## Glycolytic and TCA-cycle organic acids in the left brain hemisphere of untreated Long Evans rats

Untreated control rats from a study on cocaine administration and withdrawal were killed, and the left hemisphere of the brain was rinsed in cold saline and flash frozen in liquid nitrogen. A targeted LC-MS/MS assay measured a small panel of organic acids: lactate and pyruvate from glycolysis, plus several tricarboxylic acid (TCA) cycle intermediates. These rats received no injection and serve as the baseline for the acute cocaine group.

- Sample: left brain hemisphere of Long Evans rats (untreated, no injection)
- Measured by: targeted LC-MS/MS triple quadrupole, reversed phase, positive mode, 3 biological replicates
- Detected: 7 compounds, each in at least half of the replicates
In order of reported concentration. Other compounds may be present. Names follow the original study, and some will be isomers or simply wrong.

- Lactic acid
- Succinic acid
- Malic acid
- Citric acid
- Fumaric acid
- Pyruvic acid
- 2-Oxoglutaric acid

Lactic acid far exceeds every other acid measured, and pyruvic acid and 2-oxoglutaric acid are the lowest. Brain lactate and succinate both rise within moments of lost blood flow, so their levels here may partly reflect the time between death and freezing rather than the living brain.